Homo sapiens ZNF550 (Zinc finger protein 550) [Q7Z398]

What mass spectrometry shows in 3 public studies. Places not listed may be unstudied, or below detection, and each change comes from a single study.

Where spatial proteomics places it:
nucleus: NCI-H1975 cells, NCI-H2009 cells

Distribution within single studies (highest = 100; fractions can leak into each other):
MOLT-4 cells 100, 380 cells 87, COG-LL-394h cells 84, COG-LL-332h cells 81, down to NALM-6 cells 28

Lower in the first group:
H2O2 (20 min) vs untreated [chromatin fraction of human U2OS cells]: 1.6x (n=4)